== Proteins co-purifying with wild-type HA-tagged N-MYC from human HEK293 cells ==

N-MYC, encoded by MYCN, is a transcription factor that must pair with MAX to bind E-box DNA and switch on its target genes. MYCN gain and mutations occur in Wilms tumour, a childhood kidney cancer. Here HEK293 cells carrying a doxycycline-inducible, HA-tagged wild-type N-MYC were induced, and N-MYC complexes were captured with anti-HA beads. These were compared with matching anti-HA pull-downs from cells without the tagged bait.

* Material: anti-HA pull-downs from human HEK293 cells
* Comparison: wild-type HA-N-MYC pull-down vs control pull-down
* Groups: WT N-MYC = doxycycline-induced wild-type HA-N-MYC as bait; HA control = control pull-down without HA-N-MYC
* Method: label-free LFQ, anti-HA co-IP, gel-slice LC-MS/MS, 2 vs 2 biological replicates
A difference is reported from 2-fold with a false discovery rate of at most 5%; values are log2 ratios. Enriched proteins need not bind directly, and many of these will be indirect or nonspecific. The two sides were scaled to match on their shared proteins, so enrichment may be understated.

Of 1752 proteins tested, 125 were enriched.

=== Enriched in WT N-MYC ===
gene name	log2 ratio	replicates agreeing
GAS1	+5.3	2/2
DMAP1	+4.7	2/2
RO60	+4.0	2/2
AKAP8L	+3.4	2/2
ZC3HAV1	+3.1	2/2
TUFM	+3.0	2/2
HIRA	+2.9	2/2
VPS72	+2.8	2/2
CEP72	+2.8	2/2
ZNF771	+2.6	2/2
MYO1E	+2.5	2/2
RFTN1	+2.4	2/2
CD55	+2.4	2/2
RUVBL2	+2.4	2/2
RUVBL1	+2.3	2/2
CCDC61	+2.3	2/2
ACTL6A	+2.2	2/2
IGF2R	+2.2	2/2
PLPP3	+2.1	2/2
MYO10	+2.1	2/2
H1-3	+2.1	2/2
GJA1	+2.1	2/2
ANKFY1	+2.0	2/2
SPRYD7	+2.0	2/2
AFG2B	+1.9	2/2
MAP1B	+1.8	2/2
PIK3C2A	+1.8	2/2
MUS81	+1.7	2/2
RSL24D1	+1.7	2/2
CETN3	+1.7	2/2
C11orf98	+1.7	2/2
ABCB1	+1.7	2/2
KCTD10	+1.7	2/2
DUSP12	+1.6	2/2
CORO2B	+1.6	2/2
TMOD1	+1.6	2/2
DNAJC10	+1.6	2/2
NBN	+1.6	2/2
IPO9	+1.5	2/2
MAZ	+1.5	2/2
ARGLU1	+1.5	2/2
TP53	+1.5	2/2
PDIA3	+1.5	2/2
FRG1	+1.5	2/2
PAG1	+1.4	2/2
TRIP13	+1.4	2/2
VMA22	+1.4	2/2
DICER1	+1.4	2/2
TBC1D15	+1.4	2/2
ATP6V0C	+1.4	2/2
DHX8	+1.4	2/2
CACNA2D1	+1.4	2/2
MRPL11	+1.4	2/2
LAMTOR2	+1.4	2/2
R3HDM4	+1.4	2/2
CLTA	+1.4	2/2
APPL1	+1.3	2/2
RFC2	+1.3	2/2
EIF2B1	+1.3	2/2
TENT4B	+1.3	2/2
LAMTOR1	+1.3	2/2
ATP6V1G1	+1.3	2/2
GTF3C1	+1.3	2/2
ATP6V0A2	+1.3	2/2
NMT1	+1.3	2/2
RRP15	+1.3	2/2
SLC25A13	+1.3	2/2
PSMD1	+1.2	2/2
NLE1	+1.2	2/2
KARS1	+1.2	2/2
LUC7L2/FMC1	+1.2	2/2
ERLIN1	+1.2	2/2
MELTF	+1.2	2/2
GTF3C4	+1.2	2/2
KIF11	+1.2	2/2
XPO1	+1.2	2/2
FYN	+1.2	2/2
TELO2	+1.2	2/2
KPNA1	+1.2	2/2
RTN4	+1.2	2/2
AP2A1	+1.2	2/2
ATP6V0D1	+1.1	2/2
NOL6	+1.1	2/2
AKAP8	+1.1	2/2
U2AF2	+1.1	2/2
STOML2	+1.1	2/2
SDC2	+1.1	2/2
UTP20	+1.1	2/2
VMA12	+1.1	2/2
GTF3C2	+1.1	2/2
TMEM43	+1.1	2/2
NUP35	+1.1	2/2
HECTD1	+1.1	2/2
TMA16	+1.1	2/2
SLC7A5	+1.1	2/2
DNAJC21	+1.1	2/2
RBM23	+1.1	2/2
PCBP2	+1.1	2/2
CD2BP2	+1.0	2/2
ABT1	+1.0	2/2
IPO7	+1.0	2/2
UBTF	+1.0	2/2
SLC25A11	+1.0	2/2
TIMM50	+1.0	2/2

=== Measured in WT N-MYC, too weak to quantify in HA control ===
gene	replicates detected
MYCN	2/2
MAX	2/2
DVL2	2/2
KLF4	2/2
MGA	2/2
BRD8	2/2
IRS2	2/2
EPC2	2/2
EPC1	2/2
KAT5	2/2
EHD4	2/2
FBXW7	2/2
MDC1	2/2
YEATS4	2/2
POTEE/POTEF	2/2
TTC28	2/2
JAZF1	2/2
FOXK1	2/2
WDR74	2/2
BPTF	2/2
MAGEB2	2/2

The bait was detected only in the N-MYC pull-downs, together with its obligate partner MAX and the related MAX-binding protein MGA. Many of the most enriched proteins belong to the TIP60/NuA4 histone acetyltransferase complex, including KAT5, EPC1, EPC2, DMAP1, BRD8, VPS72, ACTL6A and the RUVBL1/RUVBL2 ATPases, and the N-MYC-degrading ubiquitin ligase subunit FBXW7 was also captured. The bait was overexpressed, and co-purification does not show that any partner binds directly.